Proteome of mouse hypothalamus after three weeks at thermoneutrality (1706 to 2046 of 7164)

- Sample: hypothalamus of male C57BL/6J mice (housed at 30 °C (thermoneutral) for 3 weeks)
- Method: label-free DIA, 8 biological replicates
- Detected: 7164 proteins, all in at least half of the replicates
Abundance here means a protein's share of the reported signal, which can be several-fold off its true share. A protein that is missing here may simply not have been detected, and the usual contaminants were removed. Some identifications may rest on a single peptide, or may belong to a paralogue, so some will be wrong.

| Symbol | Protein id | Amount (ppm) |
| --- | --- | --- |
| Src/Lyn/Fyn/… | P05480 | 59 |
| Vps13a | Q5H8C4 | 59 |
| Gltp | Q9JL62 | 59 |
| Scai | Q8C8N2 | 59 |
| Huwe1 | Q7TMY8 | 59 |
| Arfgap3 | Q9D8S3 | 58 |
| Psmd6 | Q99JI4 | 58 |
| Cct6b | Q61390 | 58 |
| Tango2 | P54797 | 58 |
| Cenpv | Q9CXS4 | 58 |
| Scn2a | B1AWN6 | 58 |
| Madd | Q80U28 | 58 |
| Fubp1 | Q91WJ8 | 58 |
| Sik3 | Q6P4S6 | 58 |
| Sec31a | Q3UPL0 | 58 |
| Kpna3 | O35344 | 58 |
| Nmral1 | Q8K2T1 | 58 |
| Ctnna1/Ctnna2 | P26231 | 58 |
| Ipo5 | Q8BKC5 | 58 |
| Mtx1 | P47802 | 57 |
| Arf6 | P62331 | 57 |
| Shank2 | Q80Z38 | 57 |
| Aldh1b1 | Q9CZS1 | 57 |
| Ociad1 | Q9CRD0 | 57 |
| Nlgn4l/Nlgn2/Nlgn3 | B0F2B4 | 57 |
| Rpe | Q8VEE0 | 57 |
| Rufy1/Rufy2/Rufy3 | Q8BIJ7 | 57 |
| Enpp6 | Q8BGN3 | 57 |
| Slc7a10 | P63115 | 57 |
| Tra2b | P62996 | 57 |
| Nmt1 | O70310 | 57 |
| Slc16a1 | P53986 | 57 |
| Klc2 | O88448 | 57 |
| Dennd11 | Q3UHG7 | 57 |
| Tmem109 | Q3UBX0 | 57 |
| H1-5 | P43276 | 57 |
| Cetn2 | Q9R1K9 | 57 |
| Bbs9 | Q811G0 | 57 |
| Kifbp | Q6ZPU9 | 57 |
| Pdpk1 | Q9Z2A0 | 57 |
| Kgd4 | Q9CQX8 | 57 |
| Cacna1e | Q61290 | 57 |
| Slc9a6 | A1L3P4 | 57 |
| Nectin1 | Q9JKF6 | 57 |
| Tiprl | Q8BH58 | 57 |
| Arhgef6/Arhgef7 | Q8K4I3 | 57 |
| Xpo1 | Q6P5F9 | 57 |
| Gnai3 | Q9DC51 | 57 |
| Lrrk1/Kiaa0753 | Q3UHC2 | 57 |
| Cpne1 | Q8C166 | 57 |
| Reep2 | Q8VCD6 | 57 |
| Mettl26 | Q9DCS2 | 56 |
| Uqcc1 | Q9CWU6 | 56 |
| Rabl6 | Q5U3K5 | 56 |
| Sbf1 | Q6ZPE2 | 56 |
| Dpy30 | Q99LT0 | 56 |
| Ube3a | O08759 | 56 |
| Fech | P22315 | 56 |
| Sf3b1 | Q99NB9 | 56 |
| Fdps | Q920E5 | 56 |
| Setdb1 | O88974 | 56 |
| Cept1 | Q8BGS7 | 56 |
| Strap | Q9Z1Z2 | 56 |
| Eprs1 | Q8CGC7 | 56 |
| Slc4a10 | Q5DTL9 | 56 |
| Dnpep | Q9Z2W0 | 56 |
| Acads | Q07417 | 56 |
| Eif3f | Q9DCH4 | 56 |
| Copb1 | Q9JIF7 | 56 |
| Rpl32 | P62911 | 56 |
| Senp7 | Q8BUH8 | 56 |
| Prkce | P16054 | 56 |
| Bcam | Q9R069 | 56 |
| Sh3glb1 | Q9JK48 | 56 |
| Timm10b | Q9WV96 | 56 |
| Xab2 | Q9DCD2 | 56 |
| Snrnp70 | Q62376 | 56 |
| Xpnpep3 | B7ZMP1 | 55 |
| Sf3a1 | Q8K4Z5 | 55 |
| Fis1 | Q9CQ92 | 55 |
| Api5 | O35841 | 55 |
| Adsl | P54822 | 55 |
| Tmem33 | Q9CR67 | 55 |
| Prrt3 | Q6PE13 | 55 |
| Uso1 | Q9Z1Z0 | 55 |
| Cd82 | P40237 | 55 |
| Ralb | Q9JIW9 | 55 |
| Snrpd3 | P62320 | 55 |
| Rpl36a | P83882 | 55 |
| Srgap3 | Q812A2 | 55 |
| Gk | Q64516 | 55 |
| Svip | Q3UZP4 | 55 |
| Cetn4/Cetn2 | Q8K4K1 | 55 |
| Aida | Q8C4Q6 | 55 |
| Acot9 | Q9R0X4 | 55 |
| Shc2 | Q8BMC3 | 55 |
| Hid1 | Q8R1F6 | 55 |
| Mcu | Q3UMR5 | 54 |
| Psmd4 | O35226 | 54 |
| Pick1 | Q62083 | 54 |
| Arl2 | Q9D0J4 | 54 |
| Atad3a | Q925I1 | 54 |
| Arpp19 | P56212 | 54 |
| Tubg1/Tubg2 | P83887 | 54 |
| Rpl30 | P62889 | 54 |
| Rab22a/Rab31 | P35285 | 54 |
| Farsa | Q8C0C7 | 54 |
| Ngb | Q9ER97 | 54 |
| Pcyt2 | Q922E4 | 54 |
| Vcpip1 | Q8CDG3 | 54 |
| Necab2 | Q91ZP9 | 54 |
| Ppp1r1b | Q60829 | 54 |
| Kpna6/Kpna1 | O35345 | 54 |
| Cdc23 | Q8BGZ4 | 54 |
| Elmo1 | Q8BPU7 | 54 |
| Rabif | Q91X96 | 54 |
| Mtdh | Q80WJ7 | 54 |
| Fam210a | Q8BGY7 | 54 |
| Nrxn1 | P0DI97 | 54 |
| Nckipsd | Q9ESJ4 | 54 |
| Lrpap1 | P55302 | 53 |
| Rps15 | P62843 | 53 |
| Eif3b | Q8JZQ9 | 53 |
| Slc7a5 | Q9Z127 | 53 |
| Pls3 | Q99K51 | 53 |
| Carm1 | Q9WVG6 | 53 |
| Scg3 | P47867 | 53 |
| Slc4a1 | P04919 | 53 |
| Dcaf7 | P61963 | 53 |
| Ap3m2/Ap3m1 | Q8R2R9 | 53 |
| Hapln4 | Q80WM4 | 53 |
| Nt5c2 | Q3V1L4 | 53 |
| Htra2 | Q9JIY5 | 53 |
| Plxnb2/Plxnd1/Plxnb1/… | B2RXS4 | 53 |
| Mdp1 | Q9D967 | 53 |
| Pfas | Q5SUR0 | 53 |
| Coro6/Coro1c | Q920M5 | 53 |
| Srr | Q9QZX7 | 52 |
| Sar1b | Q9CQC9 | 52 |
| Snrpb | P27048 | 52 |
| Syt5 | Q9R0N5 | 52 |
| Tm9sf2 | P58021 | 52 |
| Emc8 | O70378 | 52 |
| Ssb | P32067 | 52 |
| Ppm1f | Q8CGA0 | 52 |
| Mpp1 | P70290 | 52 |
| Gss | P51855 | 52 |
| Itsn1 | Q9Z0R4 | 52 |
| Rims3 | Q80U57 | 52 |
| Cyb5r1 | Q9DB73 | 52 |
| Pef1 | Q8BFY6 | 52 |
| Tpm2 | P58774 | 52 |
| Pitpnm2 | Q6ZPQ6 | 52 |
| Clvs2/Clvs1 | Q8BG92 | 52 |
| Scamp3 | O35609 | 52 |
| Cyth3/Cyth2/Cyth1 | O08967 | 52 |
| Pepd | Q11136 | 52 |
| Homer1 | Q9Z2Y3 | 52 |
| Coro1b | Q9WUM3 | 52 |
| Lyrm4 | Q8K215 | 52 |
| Mt-Cyb | P00158 | 52 |
| Cars1 | Q9ER72 | 52 |
| Gsk3b | Q9WV60 | 52 |
| Slc25a10 | Q9QZD8 | 52 |
| Coa3 | Q9D2R6 | 52 |
| Picalm | Q7M6Y3 | 52 |
| Abhd16a | Q9Z1Q2 | 52 |
| Dst | Q91ZU6 | 52 |
| Sec22b | O08547 | 52 |
| Stoml2 | Q99JB2 | 51 |
| Emb | P21995 | 51 |
| Aip | O08915 | 51 |
| Isoc1 | Q91V64 | 51 |
| Rabgap1 | A2AWA9 | 51 |
| Gstk1 | Q9DCM2 | 51 |
| Psd3 | Q2PFD7 | 51 |
| Bex2 | Q9WTZ8 | 51 |
| Stxbp6 | Q8R3T5 | 51 |
| Gng5 | Q80SZ7 | 51 |
| Cavin1 | O54724 | 51 |
| Adcyap1r1 | P70205 | 51 |
| Slc7a8 | Q9QXW9 | 51 |
| Vps45 | P97390 | 51 |
| Csnk2a2 | O54833 | 51 |
| Cbln1 | Q9R171 | 51 |
| Elfn2 | Q68FM6 | 51 |
| Scn1b | P97952 | 51 |
| Ak2 | Q9WTP6 | 51 |
| Rpl18a | P62717 | 51 |
| Nrdc | Q8BHG1 | 51 |
| Prickle2 | Q80Y24 | 51 |
| Fkbp8 | O35465 | 51 |
| Inpp4a | Q9EPW0 | 51 |
| QNG1 | G3X8U3 | 51 |
| Dipk1b | Q99ML4 | 51 |
| Erc2/Erc1 | Q6PH08 | 51 |
| Map7d2 | A2AG50 | 51 |
| Gga2/Gga3/Gga1 | Q6P5E6 | 50 |
| Enah | Q03173 | 50 |
| Nrxn2 | E9PUN2 | 50 |
| Sez6l2 | Q4V9Z5 | 50 |
| Sh3kbp1 | Q8R550 | 50 |
| Agpat3 | Q9D517 | 50 |
| Eif4e | P63073 | 50 |
| Cntfr | O88507 | 50 |
| Irgq | Q8VIM9 | 50 |
| Ranbp6/Ipo5 | Q8BIV3 | 50 |
| Puf60 | Q3UEB3 | 50 |
| Faf2 | Q3TDN2 | 50 |
| Gatd1 | Q8BFQ8 | 50 |
| Txndc12 | Q9CQU0 | 50 |
| Prep | Q9QUR6 | 50 |
| Ckap5 | A2AGT5 | 50 |
| Ocrl | Q6NVF0 | 50 |
| Lamb2 | Q61292 | 50 |
| Serpinb1a | Q9D154 | 50 |
| Sord | Q64442 | 50 |
| Elmo2/Elmo1 | Q8BHL5 | 50 |
| Eif3h | Q91WK2 | 50 |
| Opa3 | Q505D7 | 50 |
| Timm29 | Q8BGX2 | 50 |
| Slc22a17 | Q9D9E0 | 50 |
| Mfn2 | Q80U63 | 49 |
| Osbpl1a | Q91XL9 | 49 |
| Bri3bp | Q8BXV2 | 49 |
| Dmac2l | Q9CRA7 | 49 |
| Fam219a | Q9D772 | 49 |
| Cd99l2 | Q8BIF0 | 49 |
| Grm3 | Q9QYS2 | 49 |
| Pde1a | Q61481 | 49 |
| Clip2 | Q9Z0H8 | 49 |
| Pdk3 | Q922H2 | 49 |
| Gprc5b | Q923Z0 | 49 |
| Ppp5c | Q60676 | 49 |
| Iars1 | Q8BU30 | 49 |
| Dlg3/Dlg1/Dlg2 | P70175 | 49 |
| Apoa2 | P09813 | 49 |
| Nrip2 | Q9JHR9 | 49 |
| Vwa5a | Q99KC8 | 49 |
| Cpd | O89001 | 49 |
| Plxna4 | Q80UG2 | 49 |
| Pacsin2 | Q9WVE8 | 49 |
| Upf1 | Q9EPU0 | 49 |
| Serpina1d | Q00897 | 49 |
| Ptprf/Ptprs/Ptprd | A2A8L5 | 49 |
| Ptbp2 | Q91Z31 | 49 |
| Cd38 | P56528 | 49 |
| Acadvl | P50544 | 49 |
| Macrod1 | Q922B1 | 48 |
| Ehd2/Ehd1 | Q8BH64 | 48 |
| Hax1 | O35387 | 48 |
| Ide | Q9JHR7 | 48 |
| Akt3 | Q9WUA6 | 48 |
| Ap3s2 | Q8BSZ2 | 48 |
| Arcn1 | Q5XJY5 | 48 |
| Snx6 | Q6P8X1 | 48 |
| Fam169a | Q5XG69 | 48 |
| Agpat1 | O35083 | 48 |
| Hsd17b4 | P51660 | 48 |
| Cadps2 | Q8BYR5 | 48 |
| Hnmt | Q91VF2 | 48 |
| Prpf19 | Q99KP6 | 48 |
| Rock2 | P70336 | 48 |
| Bcs1l | Q9CZP5 | 48 |
| Cyfip1 | Q7TMB8 | 48 |
| Fgb | Q8K0E8 | 48 |
| Kif14/Stard9/Kif9 | L0N7N1 | 48 |
| Kdsr | Q6GV12 | 48 |
| Emd | O08579 | 48 |
| Ctsa | P16675 | 48 |
| Csnk1e | Q9JMK2 | 48 |
| Nop58 | Q6DFW4 | 48 |
| Chordc1 | Q9D1P4 | 48 |
| Pdk2 | Q9JK42 | 48 |
| Hcn1 | O88704 | 48 |
| Vps50 | Q8CI71 | 48 |
| Map2k2 | Q63932 | 48 |
| Dpm1 | O70152 | 48 |
| Gart | Q64737 | 48 |
| Ptgds | O09114 | 48 |
| Ncan | P55066 | 47 |
| Trappc1 | Q5NCF2 | 47 |
| Cbx3/Cbx5 | P23198 | 47 |
| Ufd1 | P70362 | 47 |
| Hspg2 | Q05793 | 47 |
| Hcn4/Hcn2/Hcn1 | O70507 | 47 |
| Ttc7b | E9Q6P5 | 47 |
| Osbpl8 | B9EJ86 | 47 |
| Atg5 | Q99J83 | 47 |
| Pfdn5 | Q9WU28 | 47 |
| Fam98b | Q80VD1 | 47 |
| Sec61b | Q9CQS8 | 47 |
| Snph | Q80U23 | 47 |
| Shisa4 | Q8CA71 | 47 |
| Eci2 | Q9WUR2 | 47 |
| Pclo | Q9QYX7 | 47 |
| Cbln4 | Q8BME9 | 47 |
| Slc25a46 | Q9CQS4 | 47 |
| Gria1/Gria2/Gria4/… | P23818 | 47 |
| Syn3 | Q8JZP2 | 47 |
| Cnpy2 | Q9QXT0 | 47 |
| Gorasp2 | Q99JX3 | 47 |
| Tpp1 | O89023 | 47 |
| Serpina1e | Q00898 | 47 |
| Pip4k2b | Q80XI4 | 47 |
| Myh14 | Q6URW6 | 47 |
| Txndc5 | Q91W90 | 47 |
| Tpbg | Q9Z0L0 | 47 |
| Rnmt | Q9D0L8 | 47 |
| Rab4a | P56371 | 47 |
| Dad1 | P61804 | 47 |
| Fhl1 | P97447 | 47 |
| Pitpnb | P53811 | 47 |
| Hapln1 | Q9QUP5 | 47 |
| Sec11a | Q9R0P6 | 47 |
| Fahd1 | Q8R0F8 | 46 |
| Clybl | Q8R4N0 | 46 |
| Txnrd1 | Q9JMH6 | 46 |
| Grin1 | P35438 | 46 |
| Gcc1 | Q9D4H2 | 46 |
| Rpn2 | Q9DBG6 | 46 |
| Fgf1 | P61148 | 46 |
| Stt3a/Stt3b | P46978 | 46 |
| Prmt1 | Q9JIF0 | 46 |
| Tusc2 | Q9WVF8 | 46 |
| Esyt1 | Q3U7R1 | 46 |
| Tomm34 | Q9CYG7 | 46 |
| Cr1l | Q64735 | 46 |
| Cntn2 | Q61330 | 46 |
| Fam241b | Q9D882 | 46 |
| Sms | P97355 | 46 |
| Trappc10 | Q3TLI0 | 46 |
| Eif5 | P59325 | 46 |
| Dusp15 | Q8R4V2 | 46 |
| Lsm4 | Q9QXA5 | 46 |
| Oga | Q9EQQ9 | 46 |
| Cdc42bpb | Q7TT50 | 46 |
| C2cd2l | Q80X80 | 46 |
| Mpst | Q99J99 | 45 |
| Suclg2 | Q9Z2I8 | 45 |
| Agap3 | Q8VHH5 | 45 |